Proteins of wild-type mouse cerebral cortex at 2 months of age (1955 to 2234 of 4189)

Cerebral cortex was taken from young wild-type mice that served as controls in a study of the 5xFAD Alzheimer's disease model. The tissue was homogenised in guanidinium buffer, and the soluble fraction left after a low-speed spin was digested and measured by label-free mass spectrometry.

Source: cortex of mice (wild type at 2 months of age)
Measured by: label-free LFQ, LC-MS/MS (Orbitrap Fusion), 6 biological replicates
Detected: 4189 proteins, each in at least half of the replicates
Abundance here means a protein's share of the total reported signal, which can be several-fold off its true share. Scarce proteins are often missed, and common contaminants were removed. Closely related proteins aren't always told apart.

| rank | gene | description | amount (ppm) | detected in |
| --- | --- | --- | --- | --- |
| 1955 | Aldh4a1 | Delta-1-pyrroline-5-carboxylate dehydrogenase, mitochondrial | 28 | 6/6 |
| 1956 | Cope | Coatomer subunit epsilon | 28 | 6/6 |
| 1957 | Idi1 | Isopentenyl-diphosphate Delta-isomerase 1 | 28 | 6/6 |
| 1958 | Bola2 | BolA-like protein 2 | 28 | 6/6 |
| 1959 | Fah | Fumarylacetoacetase | 28 | 6/6 |
| 1960 | Nudt2 | Bis(5'-nucleosyl)-tetraphosphatase [asymmetrical] | 28 | 6/6 |
| 1961 | Rasgrf2 | Ras-specific guanine nucleotide-releasing factor 2 | 28 | 6/6 |
| 1962 | Tom1 | Target of Myb1 membrane trafficking protein | 28 | 6/6 |
| 1963 | S100a6 | Protein S100-A6 | 28 | 6/6 |
| 1964 | Grm8 | Metabotropic glutamate receptor 8 | 28 | 5/6 |
| 1965 | Hnrnpf | Heterogeneous nuclear ribonucleoprotein F | 28 | 6/6 |
| 1966 | Tsc22d1 | TSC22 domain family protein 1 | 28 | 6/6 |
| 1967 | Nop56 | Nucleolar protein 56 | 28 | 6/6 |
| 1968 | Dgke | Diacylglycerol kinase epsilon | 28 | 6/6 |
| 1969 | Abce1 | ATP-binding cassette sub-family E member 1 | 28 | 6/6 |
| 1970 | Th | Tyrosine 3-monooxygenase | 28 | 6/6 |
| 1971 | Tagln | Transgelin | 28 | 6/6 |
| 1972 | Glg1 | Golgi apparatus protein 1 | 28 | 6/6 |
| 1973 | Gng4 | Guanine nucleotide-binding protein G(I)/G(S)/G(O) subunit gamma-4 | 28 | 6/6 |
| 1974 | Rragc | Ras-related GTP-binding protein C | 28 | 6/6 |
| 1975 | Puf60 | Poly(U)-binding-splicing factor PUF60 | 28 | 6/6 |
| 1976 | Gpc1 | Glypican-1 | 28 | 6/6 |
| 1977 | Ewsr1 | RNA-binding protein EWS | 28 | 6/6 |
| 1978 | Prmt5 | Protein arginine N-methyltransferase 5 | 28 | 6/6 |
| 1979 | Ocrl | Inositol polyphosphate 5-phosphatase OCRL | 28 | 6/6 |
| 1980 | Cdv3 | Protein CDV3 | 28 | 6/6 |
| 1981 | Reep2 | Receptor expression-enhancing protein 2 | 27 | 6/6 |
| 1982 | Trim9 | E3 ubiquitin-protein ligase TRIM9 | 27 | 6/6 |
| 1983 | Tmem11 | Transmembrane protein 11, mitochondrial | 27 | 6/6 |
| 1984 | Pitpnc1 | Cytoplasmic phosphatidylinositol transfer protein 1 | 27 | 6/6 |
| 1985 | Rpl34 | Large ribosomal subunit protein eL34 | 27 | 6/6 |
| 1986 | Pcyox1l | Prenylcysteine oxidase 1-like | 27 | 6/6 |
| 1987 | Pgm3 | Phosphoacetylglucosamine mutase | 27 | 6/6 |
| 1988 | Stub1 | E3 ubiquitin-protein ligase CHIP | 27 | 6/6 |
| 1989 | Cadps2 | Calcium-dependent secretion activator 2 | 27 | 6/6 |
| 1990 | Tnks1bp1 | 182 kDa tankyrase-1-binding protein | 27 | 6/6 |
| 1991 | Nfu1 | NFU1 iron-sulfur cluster scaffold homolog, mitochondrial | 27 | 6/6 |
| 1992 | Rab31 | Ras-related protein Rab-31 | 27 | 6/6 |
| 1993 | Entpd2 | Ectonucleoside triphosphate diphosphohydrolase 2 | 27 | 6/6 |
| 1994 | Lrrc57 | Leucine-rich repeat-containing protein 57 | 27 | 6/6 |
| 1995 | Vps4a | Vacuolar protein sorting-associated protein 4A | 27 | 6/6 |
| 1996 | Armc10 | Armadillo repeat-containing protein 10 | 27 | 6/6 |
| 1997 | Agpat3 | 1-acyl-sn-glycerol-3-phosphate acyltransferase gamma | 27 | 6/6 |
| 1998 | Gmppb | Mannose-1-phosphate guanylyltransferase catalytic subunit beta | 27 | 6/6 |
| 1999 | Nt5c3a | Cytosolic 5'-nucleotidase 3A | 27 | 6/6 |
| 2000 | Eif3j1/Eif3j2 | Eukaryotic translation initiation factor 3 subunit J-A | 27 | 6/6 |
| 2001 | Dazap1 | DAZ-associated protein 1 | 27 | 6/6 |
| 2002 | Ajm1 | Apical junction component 1 homolog | 27 | 6/6 |
| 2003 | Rpl29 | Large ribosomal subunit protein eL29 | 27 | 6/6 |
| 2004 | Map1s | Microtubule-associated protein 1S | 27 | 6/6 |
| 2005 | Eif3e | Eukaryotic translation initiation factor 3 subunit E | 27 | 6/6 |
| 2006 | Kcnj10 | ATP-sensitive inward rectifier potassium channel 10 | 27 | 6/6 |
| 2007 | Mark1 | Serine/threonine-protein kinase MARK1 | 27 | 6/6 |
| 2008 | Clybl | Citramalyl-CoA lyase, mitochondrial | 27 | 6/6 |
| 2009 | Kif3b | Kinesin-like protein KIF3B | 27 | 6/6 |
| 2010 | Tuba8 | Tubulin alpha-8 chain | 26 | 6/6 |
| 2011 | RO60 | RNA-binding protein Ro60 | 26 | 6/6 |
| 2012 | Dpy30 | Protein dpy-30 homolog | 26 | 6/6 |
| 2013 | Cep170 | Centrosomal protein of 170 kDa | 26 | 6/6 |
| 2014 | Fkbp8 | Peptidyl-prolyl cis-trans isomerase FKBP8 | 26 | 6/6 |
| 2015 | Slc17a6 | Vesicular glutamate transporter 2 | 26 | 6/6 |
| 2016 | Slc25a25 | Mitochondrial adenyl nucleotide antiporter SLC25A25 | 26 | 6/6 |
| 2017 | Adam11 | Disintegrin and metalloproteinase domain-containing protein 11 | 26 | 6/6 |
| 2018 | Coq6 | Ubiquinone biosynthesis monooxygenase COQ6, mitochondrial | 26 | 6/6 |
| 2019 | Avl9 | Late secretory pathway protein AVL9 homolog | 26 | 6/6 |
| 2020 | Erc1 | ELKS/Rab6-interacting/CAST family member 1 | 26 | 6/6 |
| 2021 | FAM120A | Constitutive coactivator of PPAR-gamma-like protein 1 | 26 | 6/6 |
| 2022 | Plcl1 | Inactive phospholipase C-like protein 1 | 26 | 6/6 |
| 2023 | Cpeb3 | Cytoplasmic polyadenylation element-binding protein 3 | 26 | 6/6 |
| 2024 | Kiaa1549 | UPF0606 protein KIAA1549 | 26 | 6/6 |
| 2025 | Api5 | Apoptosis inhibitor 5 | 26 | 6/6 |
| 2026 | Aip | AH receptor-interacting protein | 26 | 6/6 |
| 2027 | Slc25a51 | Mitochondrial nicotinamide adenine dinucleotide transporter SLC25A51 | 26 | 6/6 |
| 2028 | Acot11 | Acyl-coenzyme A thioesterase 11 | 26 | 6/6 |
| 2029 | Asns | Asparagine synthetase [glutamine-hydrolyzing] | 26 | 6/6 |
| 2030 | S100a13 | Protein S100-A13 | 26 | 6/6 |
| 2031 | Trim46 | Tripartite motif-containing protein 46 | 26 | 6/6 |
| 2032 | Tmx2 | Thioredoxin-related transmembrane protein 2 | 26 | 6/6 |
| 2033 | Ache | Acetylcholinesterase | 26 | 6/6 |
| 2034 | Tsg101 | Tumor susceptibility gene 101 protein | 26 | 6/6 |
| 2035 | Agpat1 | 1-acyl-sn-glycerol-3-phosphate acyltransferase alpha | 26 | 6/6 |
| 2036 | Kifbp | KIF-binding protein | 26 | 6/6 |
| 2037 | Tars3 | Threonine--tRNA ligase 2, cytoplasmic | 25 | 6/6 |
| 2038 | Ccdc177 | Coiled-coil domain-containing protein 177 | 25 | 6/6 |
| 2039 | Fam162a | Protein FAM162A | 25 | 6/6 |
| 2040 | Nudt21 | Cleavage and polyadenylation specificity factor subunit 5 | 25 | 6/6 |
| 2041 | Qars1 | Glutamine--tRNA ligase | 25 | 6/6 |
| 2042 | Ppp2r5a | Serine/threonine-protein phosphatase 2A 56 kDa regulatory subunit alpha isoform | 25 | 6/6 |
| 2043 | Pitrm1 | Presequence protease, mitochondrial | 25 | 6/6 |
| 2044 | Gcsh | Glycine cleavage system H protein, mitochondrial | 25 | 6/6 |
| 2045 | Vcpip1 | Deubiquitinating protein VCPIP1 | 25 | 6/6 |
| 2046 | Emc1 | ER membrane protein complex subunit 1 | 25 | 6/6 |
| 2047 | Anxa11 | Annexin A11 | 25 | 6/6 |
| 2048 | Snap29 | Synaptosomal-associated protein 29 | 25 | 6/6 |
| 2049 | Prex1 | Phosphatidylinositol 3,4,5-trisphosphate-dependent Rac exchanger 1 protein | 25 | 6/6 |
| 2050 | Hdac2 | Histone deacetylase 2 | 25 | 6/6 |
| 2051 | Manf | Mesencephalic astrocyte-derived neurotrophic factor | 25 | 6/6 |
| 2052 | Arf6 | ADP-ribosylation factor 6 | 25 | 6/6 |
| 2053 | Ufc1 | Ubiquitin-fold modifier-conjugating enzyme 1 | 25 | 6/6 |
| 2054 | Ccsap | Centriole, cilia and spindle-associated protein | 25 | 6/6 |
| 2055 | Snrpf | Small nuclear ribonucleoprotein F | 25 | 6/6 |
| 2056 | Dtd1 | D-aminoacyl-tRNA deacylase 1 | 25 | 6/6 |
| 2057 | Cryzl1 | Quinone oxidoreductase-like protein 1 | 25 | 6/6 |
| 2058 | Dip2c | Dip2c protein | 25 | 6/6 |
| 2059 | Ddc | Aromatic-L-amino-acid decarboxylase | 25 | 6/6 |
| 2060 | Scamp3 | Secretory carrier-associated membrane protein 3 | 25 | 6/6 |
| 2061 | Ociad2 | OCIA domain-containing protein 2 | 25 | 6/6 |
| 2062 | Penk | Proenkephalin-A | 25 | 6/6 |
| 2063 | Carhsp1 | Calcium-regulated heat stable protein 1 | 25 | 6/6 |
| 2064 | Lnpk | Endoplasmic reticulum junction formation protein lunapark | 24 | 6/6 |
| 2065 | Pithd1 | PITH domain-containing protein 1 | 24 | 6/6 |
| 2066 | Tmpo | Lamina-associated polypeptide 2, isoforms beta/delta/epsilon/gamma | 24 | 6/6 |
| 2067 | Carmil2 | Capping protein, Arp2/3 and myosin-I linker protein 2 | 24 | 6/6 |
| 2068 | Map6d1 | MAP6 domain-containing protein 1 | 24 | 6/6 |
| 2069 | Cuta | Protein CutA | 24 | 6/6 |
| 2070 | Inpp5a | Inositol polyphosphate-5-phosphatase A | 24 | 6/6 |
| 2071 | Fam171a2 | Protein FAM171A2 | 24 | 6/6 |
| 2072 | Copz1 | Coatomer subunit zeta-1 | 24 | 6/6 |
| 2073 | Clstn1 | Calsyntenin-1 | 24 | 6/6 |
| 2074 | Celf1 | CUGBP Elav-like family member 1 | 24 | 6/6 |
| 2075 | Sord | Sorbitol dehydrogenase | 24 | 6/6 |
| 2076 | Arhgef9 | Rho guanine nucleotide exchange factor 9 | 24 | 6/6 |
| 2077 | Clpp | ATP-dependent Clp protease proteolytic subunit, mitochondrial | 24 | 6/6 |
| 2078 | Kcna1 | Potassium voltage-gated channel subfamily A member 1 | 24 | 6/6 |
| 2079 | Diras1 | GTP-binding protein Di-Ras1 | 24 | 6/6 |
| 2080 | Echdc1 | Ethylmalonyl-CoA decarboxylase | 24 | 6/6 |
| 2081 | Myh14 | Myosin-14 | 24 | 6/6 |
| 2082 | H2bu2/H2bc26/H2bc21 | H2B.U histone 2 | 24 | 6/6 |
| 2083 | Inf2 | Inverted formin-2 | 24 | 6/6 |
| 2084 | Opalin | Opalin | 24 | 6/6 |
| 2085 | Acaca | Acetyl-CoA carboxylase 1 | 24 | 6/6 |
| 2086 | Gnai3 | Guanine nucleotide-binding protein G(i) subunit alpha-3 | 24 | 6/6 |
| 2087 | Tjp1 | Zona occludens protein 1 | 24 | 6/6 |
| 2088 | Eif4g2 | Eukaryotic translation initiation factor 4 gamma 2 | 24 | 6/6 |
| 2089 | Ago2 | Protein argonaute-2 | 24 | 6/6 |
| 2090 | Prodh | Proline dehydrogenase 1, mitochondrial | 24 | 6/6 |
| 2091 | Arfgef3 | Brefeldin A-inhibited guanine nucleotide-exchange protein 3 | 24 | 6/6 |
| 2092 | Snrnp70 | U1 small nuclear ribonucleoprotein 70 kDa | 24 | 6/6 |
| 2093 | Akt3 | RAC-gamma serine/threonine-protein kinase | 24 | 6/6 |
| 2094 | Faf2 | FAS-associated factor 2 | 23 | 6/6 |
| 2095 | Lztfl1 | Leucine zipper transcription factor-like protein 1 | 23 | 6/6 |
| 2096 | Rras2 | Ras-related protein R-Ras2 | 23 | 6/6 |
| 2097 | Kcnd2 | A-type voltage-gated potassium channel KCND2 | 23 | 6/6 |
| 2098 | Oxsr1 | Serine/threonine-protein kinase OSR1 | 23 | 6/6 |
| 2099 | Vps16 | Vacuolar protein sorting-associated protein 16 homolog | 23 | 6/6 |
| 2100 | Rab11fip5 | Rab11 family-interacting protein 5 | 23 | 6/6 |
| 2101 | Cpt1c | Palmitoyl thioesterase CPT1C | 23 | 6/6 |
| 2102 | Praf2 | PRA1 family protein 2 | 23 | 6/6 |
| 2103 | Qki | KH domain-containing RNA-binding protein QKI | 23 | 6/6 |
| 2104 | Fyn | Tyrosine-protein kinase Fyn | 23 | 6/6 |
| 2105 | Jpt1 | Jupiter microtubule associated homolog 1 | 23 | 6/6 |
| 2106 | Gabrb3 | Gamma-aminobutyric acid receptor subunit beta-3 | 23 | 6/6 |
| 2107 | Camsap2 | Calmodulin-regulated spectrin-associated protein 2 | 23 | 6/6 |
| 2108 | Arhgap5 | Rho GTPase-activating protein 5 | 23 | 6/6 |
| 2109 | Lamtor1 | Ragulator complex protein LAMTOR1 | 23 | 6/6 |
| 2110 | Ctsa | Lysosomal protective protein | 23 | 6/6 |
| 2111 | Fxr1 | RNA-binding protein FXR1 | 23 | 6/6 |
| 2112 | Pfdn1 | Prefoldin subunit 1 | 23 | 6/6 |
| 2113 | Rbx1 | E3 ubiquitin-protein ligase RBX1 | 23 | 6/6 |
| 2114 | Arl1 | ADP-ribosylation factor-like protein 1 | 23 | 6/6 |
| 2115 | Bles03 | UPF0696 protein C11orf68 homolog | 23 | 6/6 |
| 2116 | Hcn1 | Potassium/sodium hyperpolarization-activated cyclic nucleotide-gated channel 1 | 23 | 6/6 |
| 2117 | Ptges2 | Prostaglandin E synthase 2 | 23 | 6/6 |
| 2118 | Txndc5 | Thioredoxin domain-containing protein 5 | 23 | 6/6 |
| 2119 | Glrx5 | Glutaredoxin-related protein 5, mitochondrial | 23 | 6/6 |
| 2120 | H1-2 | Histone H1.2 | 23 | 6/6 |
| 2121 | Fgg | Fibrinogen gamma chain | 23 | 6/6 |
| 2122 | Dnah11 | Dynein axonemal heavy chain 11 | 23 | 5/6 |
| 2123 | Col4a2 | Collagen alpha-2(IV) chain | 23 | 6/6 |
| 2124 | Kpna4 | Importin subunit alpha-3 | 22 | 6/6 |
| 2125 | Ncs1 | Neuronal calcium sensor 1 | 22 | 6/6 |
| 2126 | Pick1 |  | 22 | 6/6 |
| 2127 | Spag9 | C-Jun-amino-terminal kinase-interacting protein 4 | 22 | 6/6 |
| 2128 | Cul4b | Cullin-4B | 22 | 6/6 |
| 2129 | Drg2 | Developmentally-regulated GTP-binding protein 2 | 22 | 6/6 |
| 2130 | Macroh2a2 | Core histone macro-H2A.2 | 22 | 6/6 |
| 2131 | Slc9a1 | Sodium/hydrogen exchanger 1 | 22 | 6/6 |
| 2132 | Dnaja3 | DnaJ homolog subfamily A member 3, mitochondrial | 22 | 6/6 |
| 2133 | Srrm2 | Serine/arginine repetitive matrix protein 2 | 22 | 6/6 |
| 2134 | Tnpo3 | Transportin-3 | 22 | 6/6 |
| 2135 | Txnrd2 | Thioredoxin reductase 2, mitochondrial | 22 | 6/6 |
| 2136 | Gclm | Glutamate--cysteine ligase regulatory subunit | 22 | 6/6 |
| 2137 | Tubal3 | Tubulin alpha chain-like 3 | 22 | 6/6 |
| 2138 | Tf | Serotransferrin | 22 | 6/6 |
| 2139 | Atg3 | Ubiquitin-like-conjugating enzyme ATG3 | 22 | 6/6 |
| 2140 | Dagla | Diacylglycerol lipase-alpha | 22 | 6/6 |
| 2141 | Tial1 | Nucleolysin TIAR | 22 | 6/6 |
| 2142 | Ahsg | Alpha-2-HS-glycoprotein | 22 | 6/6 |
| 2143 | Ndufv3 | NADH:ubiquinone oxidoreductase core subunit V3 | 22 | 6/6 |
| 2144 | Flna | Filamin-A | 22 | 6/6 |
| 2145 | Kcnc1 | Voltage-gated potassium channel KCNC1 | 22 | 5/6 |
| 2146 | Rgs17 | Regulator of G-protein signaling 17 | 22 | 6/6 |
| 2147 | Hnrnph3 | Heterogeneous nuclear ribonucleoprotein H3 | 22 | 6/6 |
| 2148 | Sarnp | SAP domain-containing ribonucleoprotein | 22 | 6/6 |
| 2149 | Strn4 | Striatin-4 | 22 | 6/6 |
| 2150 | Tmem33 | Transmembrane protein 33 | 22 | 6/6 |
| 2151 | Ddah2 | Putative hydrolase DDAH2 | 22 | 6/6 |
| 2152 | Mdp1 | Magnesium-dependent phosphatase 1 | 22 | 6/6 |
| 2153 | Ap3s1 | AP-3 complex subunit sigma-1 | 22 | 6/6 |
| 2154 | Gapvd1 | GTPase-activating protein and VPS9 domain-containing protein 1 | 22 | 6/6 |
| 2155 | Aldh18a1 | Delta-1-pyrroline-5-carboxylate synthase | 22 | 6/6 |
| 2156 | Gss | Glutathione synthetase | 22 | 6/6 |
| 2157 | Adgrb1 | Adhesion G protein-coupled receptor B1 | 22 | 6/6 |
| 2158 | Zmym3 | Zinc finger MYM-type protein 3 | 22 | 5/6 |
| 2159 | Pde4d | 3',5'-cyclic-AMP phosphodiesterase 4D | 22 | 6/6 |
| 2160 | Armt1 | Damage-control phosphatase ARMT1 | 22 | 6/6 |
| 2161 | Ampd2 | AMP deaminase 2 | 22 | 6/6 |
| 2162 | Clptm1 | Putative lipid scramblase CLPTM1 | 22 | 6/6 |
| 2163 | Itm2c | Integral membrane protein 2C | 22 | 6/6 |
| 2164 | Camk2n1 | Calcium/calmodulin-dependent protein kinase II inhibitor 1 | 22 | 6/6 |
| 2165 | Bcr | Breakpoint cluster region protein | 22 | 6/6 |
| 2166 | Coq9 | Ubiquinone biosynthesis protein COQ9, mitochondrial | 21 | 6/6 |
| 2167 | Tmem256 | Transmembrane protein 256 | 21 | 6/6 |
| 2168 | Gdpd1 | Lysophospholipase D GDPD1 | 21 | 6/6 |
| 2169 | Rdh14 | Retinol dehydrogenase 14 | 21 | 6/6 |
| 2170 | Rab39b | Ras-related protein Rab-39B | 21 | 6/6 |
| 2171 | Pdpr | Pyruvate dehydrogenase phosphatase regulatory subunit, mitochondrial | 21 | 6/6 |
| 2172 | Cmtm5 | CKLF-like MARVEL transmembrane domain-containing protein 5 | 21 | 6/6 |
| 2173 | Rdx | Radixin | 21 | 6/6 |
| 2174 | Naa15 | N-alpha-acetyltransferase 15, NatA auxiliary subunit | 21 | 6/6 |
| 2175 | Eci2 | Enoyl-CoA delta isomerase 2 | 21 | 6/6 |
| 2176 | Dmd | Dystrophin | 21 | 6/6 |
| 2177 | Adissp | Adipose-secreted signaling protein | 21 | 6/6 |
| 2178 | Kif3a | Kinesin-like protein KIF3A | 21 | 6/6 |
| 2179 | Cacnb3 | Voltage-dependent L-type calcium channel subunit beta-3 | 21 | 6/6 |
| 2180 | Dzank1 | Double zinc ribbon and ankyrin repeat-containing protein 1 | 21 | 6/6 |
| 2181 | Ckm | Creatine kinase M-type | 21 | 6/6 |
| 2182 | Vps28 | Vacuolar protein sorting-associated protein 28 homolog | 21 | 6/6 |
| 2183 | Myadm | Myeloid-associated differentiation marker | 21 | 6/6 |
| 2184 | mt-Nd2 | NADH-ubiquinone oxidoreductase chain 2 | 21 | 6/6 |
| 2185 | Czib | CXXC motif containing zinc binding protein | 21 | 6/6 |
| 2186 | Nagk | N-acetyl-D-glucosamine kinase | 21 | 6/6 |
| 2187 | Trnt1 | CCA tRNA nucleotidyltransferase 1, mitochondrial | 21 | 6/6 |
| 2188 | Pmpcb | Mitochondrial-processing peptidase subunit beta | 21 | 6/6 |
| 2189 | Magi2 | Membrane-associated guanylate kinase, WW and PDZ domain-containing protein 2 | 21 | 6/6 |
| 2190 | Gcdh | Glutaryl-CoA dehydrogenase, mitochondrial | 21 | 6/6 |
| 2191 | Mras | Ras-related protein M-Ras | 20 | 6/6 |
| 2192 | Wasl | Actin nucleation-promoting factor WASL | 20 | 6/6 |
| 2193 | Pcp4l1 | Purkinje cell protein 4-like protein 1 | 20 | 6/6 |
| 2194 | Ccdc136 | Coiled-coil domain-containing protein 136 | 20 | 6/6 |
| 2195 | Lrrc4b | Leucine-rich repeat-containing protein 4B | 20 | 6/6 |
| 2196 | Rbm39 | RNA-binding protein 39 | 20 | 6/6 |
| 2197 | Psd | PH and SEC7 domain-containing protein 1 | 20 | 6/6 |
| 2198 | Ranbp2 | E3 SUMO-protein ligase RanBP2 | 20 | 6/6 |
| 2199 | Pten | Phosphatidylinositol 3,4,5-trisphosphate 3-phosphatase and dual-specificity protein phosphatase PTEN | 20 | 6/6 |
| 2200 | Iscu | Iron-sulfur cluster assembly enzyme ISCU | 20 | 6/6 |
| 2201 | Rmdn3 | Regulator of microtubule dynamics protein 3 | 20 | 6/6 |
| 2202 | Trappc11 | Trafficking protein particle complex subunit 11 | 20 | 6/6 |
| 2203 | Ndufaf2 | NADH dehydrogenase [ubiquinone] 1 alpha subcomplex assembly factor 2 | 20 | 6/6 |
| 2204 | Gorasp2 | Golgi reassembly-stacking protein 2 | 20 | 6/6 |
| 2205 | Shroom2 | Protein Shroom2 | 20 | 6/6 |
| 2206 | Mtmr2 | Phosphatidylinositol-3,5-bisphosphate 3-phosphatase MTMR2 | 20 | 6/6 |
| 2207 | Ppp2cb | Serine/threonine-protein phosphatase 2A catalytic subunit beta isoform | 20 | 6/6 |
| 2208 | Hpx | Hemopexin | 20 | 6/6 |
| 2209 | Cops7b | COP9 signalosome complex subunit 7b | 20 | 6/6 |
| 2210 | Tagln2 | Transgelin-2 | 20 | 6/6 |
| 2211 | Zc2hc1a | Zinc finger C2HC domain-containing protein 1A | 20 | 6/6 |
| 2212 | Eef1e1 | Eukaryotic translation elongation factor 1 epsilon-1 | 20 | 6/6 |
| 2213 | Dhrs1 | Dehydrogenase/reductase SDR family member 1 | 20 | 6/6 |
| 2214 | Synj2bp | Synaptojanin-2-binding protein | 20 | 6/6 |
| 2215 | Col1a1 | Collagen alpha-1(I) chain | 20 | 6/6 |
| 2216 | Brinp1 | BMP/retinoic acid-inducible neural-specific protein 1 | 20 | 6/6 |
| 2217 | Ssr4 | Translocon-associated protein subunit delta | 20 | 6/6 |
| 2218 | Metap2 | Methionine aminopeptidase 2 | 20 | 6/6 |
| 2219 | Pgbd5 | PiggyBac transposable element-derived protein 5 | 20 | 6/6 |
| 2220 | Ralgapb | Ral GTPase-activating protein subunit beta | 20 | 6/6 |
| 2221 | Rnf214 | RING finger protein 214 | 20 | 6/6 |
| 2222 | F8a1 | 40-kDa huntingtin-associated protein | 20 | 6/6 |
| 2223 | Apex1 | DNA repair nuclease/redox regulator APEX1 | 20 | 6/6 |
| 2224 | Rpl38 | Large ribosomal subunit protein eL38 | 20 | 6/6 |
| 2225 | Gga1 | ADP-ribosylation factor-binding protein GGA1 | 20 | 6/6 |
| 2226 | Rpl36a | Large ribosomal subunit protein eL42 | 20 | 6/6 |
| 2227 | Gid8 | Glucose-induced degradation protein 8 homolog | 20 | 6/6 |
| 2228 | Tmed2 | Transmembrane emp24 domain-containing protein 2 | 20 | 6/6 |
| 2229 | Capns1 | Calpain small subunit 1 | 20 | 6/6 |
| 2230 | Cd9 | CD9 antigen | 20 | 6/6 |
| 2231 | Abhd11 | sn-1-specific diacylglycerol lipase ABHD11 | 20 | 6/6 |
| 2232 | Btf3l4 | Transcription factor BTF3 homolog 4 | 20 | 6/6 |
| 2233 | Ttll12 | Tubulin--tyrosine ligase-like protein 12 | 20 | 6/6 |
| 2234 | Nos1 | Nitric oxide synthase 1 | 20 | 6/6 |